== MRTO4 (mRNA turnover protein 4 homolog), Homo sapiens (entries 1 to 230 of 923) ==

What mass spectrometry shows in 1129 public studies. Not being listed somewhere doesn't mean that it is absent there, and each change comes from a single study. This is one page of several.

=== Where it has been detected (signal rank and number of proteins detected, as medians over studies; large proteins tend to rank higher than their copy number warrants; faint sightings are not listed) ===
- OV231 cells  no. 53 of 7200 (1 study)
- diffuse intrinsic pontine glioma cells  no. 34 of 2600 (1 study)
- iPSC-derived neural stem cells (Homo sapiens with Zika virus)  no. 43 of 1500 (1 study)
- PEO1 cells  no. 100 of 6300 (1 study)
- iPSC-derived neural stem cells  no. 51 of 1500 (1 study)
- OV81.2 cells  no. 110 of 7200 (1 study)
- kidney organoids  no. 88 of 3800 (2 studies, 52 to 120)
- iPSC-derived neural stem cells (Homo sapiens with Dengue virus)  no. 62 of 1500 (1 study)
- hESC-derived organoids  no. 180 of 7200 (1 study)
- osteosarcoma cells  no. 320 of 7100 (1 study)
- urinary bladder  no. 150 of 1600 (1 study)
- thoracic aorta  no. 330 of 6800 (1 study)
- trophectoderm-like cells  no. 390 of 8600 (1 study)
- kidney tubules  no. 310 of 5000 (1 study)
- HD-MB03 cells  no. 290 of 4300 (2 studies, 280 to 310)
- giant cell tumor of bone cells  no. 380 of 7000 (1 study)
- 1321N1 cells  no. 540 of 11000 (1 study)
- LN-18 cells  no. 260 of 2300 (1 study)
- HEK293 Flp-In cells  no. 560 of 8400 (1 study)
- Flp-In 293 cells  no. 540 of 7700 (1 study)
- QH cells  no. 390 of 3500 (1 study)
- brain  no. 450 of 4500 (2 studies, 420 to 490)
- GP2d cells  no. 540 of 6200 (1 study)
- MEG-01 cells  no. 590 of 7300 (2 studies, 480 to 700)
- RD cells (Homo sapiens with Enterovirus A71)  no. 360 of 2600 (1 study)
- QBI-293 cells  no. 620 of 7000 (1 study)
- 293T cells (Homo sapiens with Severe acute respiratory syndrome coronavirus 2)  no. 660 of 7600 (1 study)
- KYSE-270 cells  no. 690 of 8300 (1 study)
- MelJuSo cells  no. 540 of 5000 (2 studies, 510 to 570)
- OVCAR-3 cells  no. 720 of 8700 (2 studies, 97 to 1300)
- SU.86.86 cells  no. 690 of 7900 (1 study)
- SEM cells  no. 710 of 8100 (1 study)
- Huh7 cells (Homo sapiens with Severe acute respiratory syndrome coronavirus 2)  no. 610 of 5900 (2 studies, 420 to 800)
- T-REx-293 cells  no. 680 of 7100 (2 studies, 630 to 720)
- neural progenitor cells  no. 700 of 7300 (3 studies, 350 to 800)
- HEK293A cells  no. 550 of 4400 (1 study)
- vertebral bone marrow  no. 230 of 760 (1 study)
- cultured cancer cells  no. 780 of 8300 (1 study)
- Calu-3 cells  no. 740 of 7400 (2 studies, 580 to 900)
- BLM cells  no. 770 of 7700 (1 study)
- OCI-Ly1 cells  no. 810 of 7900 (1 study)
- CHP-212 cells  no. 400 of 1900 (1 study)
- SK-MEL-28 cells  no. 760 of 7000 (2 studies, 620 to 900)
- liver metastasis  no. 770 of 7000 (1 study)
- HL-60 cells  no. 620 of 4600 (6 studies, 140 to 930)
- BE(2)-C cells  no. 680 of 5400 (2 studies, 390 to 970)
- JJN-3 cells  no. 850 of 8400 (1 study)
- fibroblasts  no. 760 of 6800 (5 studies, 420 to 1600)
- SK-MEL-2 cells  no. 750 of 6600 (1 study)
- MD55A3 cells  no. 820 of 7700 (1 study)
- N/TERT-1 keratinocytes  no. 780 of 6900 (1 study)
- melanoma tumor  no. 490 of 2700 (1 study)
- SK-N-SH cells (Homo sapiens with Severe acute respiratory syndrome coronavirus 2)  no. 640 of 4600 (1 study)
- CD8+ T cells  no. 500 of 2800 (2 studies, 240 to 760)
- imBMEP-A cells  no. 570 of 3500 (1 study)
- Flp-In T-REx 293 cells  no. 880 of 8300 (1 study)
- K562 cells  no. 750 of 5900 (23 studies, middle half 610 to 1100)
- VL-17A cells  no. 760 of 6100 (1 study)
- SW480 cells  no. 790 of 6500 (9 studies, middle half 690 to 990)
- proximal tubular epithelial cells  no. 780 of 6400 (1 study)
- SF188 cells  no. 520 of 2800 (1 study)
- HAP1 cells  no. 830 of 7000 (12 studies, middle half 720 to 980)
- OECM-1 cells  no. 820 of 6700 (1 study)
- A375 cells  no. 770 of 5900 (14 studies, middle half 590 to 960)
- Hs 578T cells  no. 760 of 5600 (2 studies, 540 to 970)
- cervical squamous cell carcinoma cells  no. 800 of 6300 (1 study)
- UT-7 cells  no. 780 of 5900 (1 study)
- A431 cells  no. 800 of 6200 (4 studies, 580 to 950)
- patient-derived glioblastoma cells  no. 650 of 4100 (1 study)
- primary hepatocytes  no. 760 of 5400 (2 studies, 300 to 1200)
- SK-N-BE(2)-C cells  no. 710 of 4700 (1 study)
- OE33 cells  no. 700 of 4600 (2 studies, 340 to 1100)
- Ramos cells  no. 700 of 4500 (5 studies, 100 to 1500)
- LP-1 cells  no. 940 of 8100 (1 study)
- HUVEC-CS cells  no. 810 of 5900 (1 study)
- SNU-C5 cells (Homo sapiens with Escherichia coli)  no. 1000 of 9100 (1 study)
- MEL202 R625G-DEG cells  no. 950 of 7900 (1 study)
- JHOC-5 cells  no. 900 of 6900 (2 studies, 800 to 990)
- H441 cells  no. 940 of 7600 (3 studies, 800 to 1800)
- H460 cells  no. 750 of 4800 (2 studies, 470 to 1000)
- Huh7 cells (Homo sapiens with MERS coronavirus)  no. 900 of 6900 (1 study)
- PLB-985 cells  no. 840 of 5900 (1 study)
- fibroblasts (Homo sapiens with Human betaherpesvirus 5)  no. 910 of 6900 (1 study)
- prostate cancer cells  no. 1000 of 8400 (2 studies, 690 to 1300)
- EGI-1 cells  no. 840 of 5800 (1 study)
- HEL92.1.7 cells  no. 850 of 5800 (1 study)
- OMM2.3 cells  no. 640 of 3300 (1 study)
- HT-29 cells  no. 940 of 7100 (6 studies, 280 to 1500)
- SK-N-BE(2) cells (Homo sapiens with Human alphaherpesvirus 3)  no. 830 of 5600 (1 study)
- NLF cells  no. 670 of 3600 (1 study)
- HK-2 cells (Homo sapiens with Severe acute respiratory syndrome coronavirus 2)  no. 740 of 4300 (1 study)
- NCI-H23 cells  no. 830 of 5400 (2 studies, 480 to 1200)
- SK-MEL-147 cells  no. 1000 of 8000 (1 study)
- KM12SM cells  no. 920 of 6700 (1 study)
- A375R cells  no. 850 of 5600 (1 study)
- HMy2.C1R cells  no. 1000 of 7700 (1 study)
- OCI-AML2 cells  no. 820 of 5200 (2 studies, 510 to 1100)
- AC16 cells (Homo sapiens with Severe acute respiratory syndrome coronavirus 2)  no. 750 of 4400 (1 study)
- ES-2 cells  no. 790 of 4800 (1 study)
- SNU-C5 cells  no. 1000 of 8000 (1 study)
- HEK293 cells  no. 880 of 5900 (49 studies, middle half 650 to 1100)
- SCaBER cells  no. 840 of 5400 (1 study)
- RKO cells  no. 830 of 5200 (9 studies, middle half 570 to 960)
- A549 cells (Homo sapiens with Influenza A virus)  no. 970 of 7100 (4 studies, 820 to 990)
- 293T cells  no. 850 of 5400 (2 studies, 650 to 1000)
- SW620 cells  no. 820 of 5000 (6 studies, 470 to 1300)
- PL-21 cells  no. 880 of 5700 (1 study)
- HEK293T cells (Homo sapiens with Severe acute respiratory syndrome coronavirus 2)  no. 840 of 5200 (1 study)
- NCI-H1568 cells  no. 980 of 7200 (1 study)
- WM239A cells  no. 980 of 7200 (1 study)
- embryonic stem cells  no. 980 of 7100 (6 studies, 630 to 2500)
- RD cells  no. 1000 of 7700 (2 studies, 870 to 1200)
- SUM159PT cells  no. 870 of 5600 (6 studies, 440 to 1300)
- OPM-2 cells  no. 1100 of 8100 (1 study)
- SKOV3-IP1 cells  no. 930 of 6300 (1 study)
- T-ALL cells  no. 810 of 4800 (2 studies, 690 to 940)
- Huh7 cells  no. 980 of 6900 (13 studies, middle half 810 to 1100)
- A2780 cells  no. 1000 of 7300 (3 studies, 980 to 1600)
- SET-2 cells  no. 920 of 5900 (1 study)
- HT-1080 cells  no. 850 of 5000 (5 studies, 450 to 1000)
- skeletal muscle myotubes  no. 720 of 3600 (1 study)
- HCT116 cells  no. 880 of 5300 (33 studies, middle half 780 to 1000)
- Huh7 cells (Homo sapiens with SARS coronavirus)  no. 970 of 6500 (1 study)
- KM12C cells  no. 1000 of 6800 (1 study)
- KM12 cells  no. 900 of 5500 (2 studies, 600 to 1200)
- UM-UC-3 cells  no. 790 of 4100 (2 studies, 660 to 910)
- GAMG cells  no. 1000 of 7000 (2 studies, 710 to 1300)
- K029A cells  no. 1000 of 6600 (1 study)
- PSN1 cells  no. 1200 of 8900 (1 study)
- MM6 cells  no. 950 of 5900 (1 study)
- U1 cells (Homo sapiens with Human immunodeficiency virus 1)  no. 990 of 6400 (1 study)
- A549-ACE2 cells (Homo sapiens with Severe acute respiratory syndrome coronavirus 2)  no. 930 of 5700 (3 studies, 930 to 1300)
- HEK293T cells  no. 900 of 5300 (45 studies, middle half 710 to 1300)
- lymphoma cell lines  no. 1200 of 9100 (1 study)
- SD-1 cells  no. 940 of 5700 (1 study)
- HaCaT cells (Homo sapiens with Human alphaherpesvirus 1)  no. 950 of 5800 (1 study)
- NT2 cells  no. 990 of 6100 (2 studies, 740 to 1200)
- IGROV1 cells  no. 920 of 5200 (1 study)
- U937 cells  no. 930 of 5400 (6 studies, 660 to 1300)
- LS180 cells  no. 1300 of 11000 (1 study)
- ChiPS4 cells  no. 800 of 3900 (1 study)
- DLD-1 cells  no. 800 of 3800 (9 studies, middle half 700 to 930)
- RMG-1 cells  no. 650 of 2500 (1 study)
- H1299 cells  no. 1100 of 7300 (3 studies, 490 to 1100)
- A549-hACE2 cells (Homo sapiens with Severe acute respiratory syndrome coronavirus 2)  no. 1100 of 6700 (1 study)
- LM2 cells  no. 1100 of 7400 (1 study)
- P12-ICHIKAWA cells  no. 750 of 3300 (1 study)
- RS4;11 cells  no. 990 of 5800 (1 study)
- BT-549 cells  no. 1000 of 5900 (4 studies, 680 to 1300)
- SH-SY5Y cells  no. 1100 of 7100 (15 studies, middle half 790 to 1300)
- A1847 cells  no. 880 of 4400 (1 study)
- gastric cancer cell lines  no. 1100 of 7500 (1 study)
- CD4+ T cells  no. 1200 of 7700 (3 studies, 230 to 1900)
- NCI-H929 cells  no. 1200 of 8500 (1 study)
- PNT1A cells  no. 970 of 5300 (1 study)
- A549 cells  no. 1100 of 6300 (27 studies, middle half 810 to 1300)
- C1R cells  no. 630 of 2200 (1 study)
- pluripotent stem cells  no. 1000 of 5600 (1 study)
- hematopoietic stem cells  no. 790 of 3500 (1 study)
- iPSC-derived cardiomyocyte differentiation culture  no. 880 of 4400 (1 study)
- A673 cells  no. 1000 of 5900 (2 studies, 780 to 1300)
- THP-1 cells (Homo sapiens with Semliki Forest virus)  no. 940 of 4900 (1 study)
- MV4-11 cells  no. 1100 of 6300 (6 studies, 670 to 1400)
- A549 cells (Homo sapiens with Human adenovirus C serotype 5)  no. 1000 of 5600 (1 study)
- KMS-34 cells  no. 920 of 4700 (1 study)
- HepG2 cells  no. 1100 of 6200 (19 studies, middle half 910 to 1200)
- iPSC-derived dopaminergic neurons  no. 1300 of 8800 (1 study)
- KG-1 cells  no. 1100 of 6000 (1 study)
- SK-MEL-239 cells  no. 940 of 4700 (1 study)
- mesenchymal stem cells  no. 1100 of 6900 (2 studies, 790 to 1500)
- AGS cells  no. 1000 of 5300 (3 studies, 1000 to 1200)
- Kasumi-1 cells  no. 920 of 4500 (3 studies, 560 to 1900)
- MKN cells  no. 650 of 2200 (1 study)
- vertebra bone marrow  no. 1000 of 5400 (1 study)
- A549-ACE2 cells  no. 1000 of 5700 (3 studies, 910 to 1200)
- stem cell-derived cerebral organoids  no. 1000 of 5600 (1 study)
- LS174T cells  no. 960 of 4700 (2 studies, 930 to 1000)
- colorectal cancer organoids  no. 1100 of 6200 (3 studies, 290 to 1200)
- NALM-6 cells  no. 1300 of 8100 (1 study)
- HPNE cells  no. 990 of 4900 (1 study)
- AsPC-1 cells  no. 1000 of 5300 (2 studies, 750 to 1300)
- TIG-3 cells  no. 1200 of 6700 (1 study)
- HLE-B3 cells  no. 970 of 4600 (1 study)
- blastocyst  no. 1100 of 5800 (1 study)
- NCI-H1650 cells  no. 830 of 3300 (1 study)
- MO3.13 cells  no. 650 of 2000 (2 studies, 510 to 780)
- Mono-Mac-6 cells  no. 1100 of 6000 (1 study)
- MIA PaCa-2 cells  no. 1100 of 5600 (10 studies, middle half 960 to 1200)
- TT cells  no. 1300 of 8100 (1 study)
- SIG-M5 cells  no. 1100 of 5800 (1 study)
- A549-hACE2 cells  no. 1200 of 6700 (1 study)
- lung adenocarcinoma cells  no. 1200 of 7100 (2 studies, 260 to 2200)
- OMM2.5 cells  no. 840 of 3400 (1 study)
- HEL cells  no. 1100 of 5500 (1 study)
- DAOY cells  no. 1100 of 5900 (2 studies, 820 to 1400)
- TEX cells  no. 1200 of 6800 (1 study)
- MOLM-13 cells  no. 1000 of 4800 (4 studies, 630 to 1200)
- EOL-1 cells  no. 1100 of 5900 (1 study)
- Caco-2 cells (Homo sapiens with Severe acute respiratory syndrome coronavirus 2)  no. 1000 of 5100 (4 studies, 700 to 1400)
- SW1990 cells  no. 1200 of 7000 (1 study)
- JeKo-1 cells  no. 1100 of 5500 (1 study)
- LPS141 cells  no. 1200 of 6600 (1 study)
- glioma stem cells  no. 1200 of 7000 (3 studies, 840 to 1400)
- HepAD38 cells  no. 980 of 4400 (1 study)
- ovarian clear cell carcinoma cells  no. 1200 of 6100 (1 study)
- induced pluripotent stem cells  no. 1300 of 7200 (19 studies, middle half 820 to 1600)
- neuroblastoma cells  no. 770 of 2700 (2 studies, 700 to 840)
- BEAS-2B cells  no. 1100 of 5100 (2 studies, 510 to 1600)
- NCI-H1975 cells  no. 1100 of 5500 (2 studies, 920 to 1300)
- SKM-1 cells  no. 1200 of 6000 (1 study)
- NBL-S cells  no. 930 of 3900 (1 study)
- tumor pericytes  no. 1100 of 5600 (1 study)
- CuFi-5 cells  no. 910 of 3700 (1 study)
- Calu-3 cells (Homo sapiens with Severe acute respiratory syndrome coronavirus 2)  no. 1300 of 7400 (4 studies, 590 to 1600)
- C3A cells  no. 880 of 3400 (1 study)
- NCI-H660 cells  no. 1500 of 9500 (1 study)
- A549 cells (Homo sapiens with Influenza B virus)  no. 1100 of 5300 (1 study)
- Ewing sarcoma xenograft tumors (Homo sapiens with Mus musculus)  no. 1100 of 5600 (1 study)
- ME-1 cells  no. 1100 of 5800 (1 study)
- umbilical vein endothelial cells  no. 1100 of 5600 (4 studies, 1000 to 2300)
- MCF10A cells  no. 1100 of 5600 (9 studies, middle half 930 to 1300)
- cultured breast cell line  no. 1300 of 6900 (1 study)
- SNU-423 cells  no. 1200 of 6600 (1 study)
- Jurkat cells  no. 1200 of 5900 (18 studies, middle half 1000 to 1400)
- A549-ACE2 cells (Homo sapiens with Severe acute respiratory syndrome-related coronavirus)  no. 1200 of 5700 (1 study)
- colon cancer cells  no. 1200 of 6100 (1 study)
- SUP-T1 cells  no. 800 of 2700 (2 studies, 740 to 850)
- SK-BR-3 cells  no. 1000 of 4400 (2 studies, 710 to 1300)
- glioblastoma stem cells  no. 830 of 2900 (2 studies, 590 to 1100)
- CCRF-CEM cells  no. 930 of 3600 (1 study)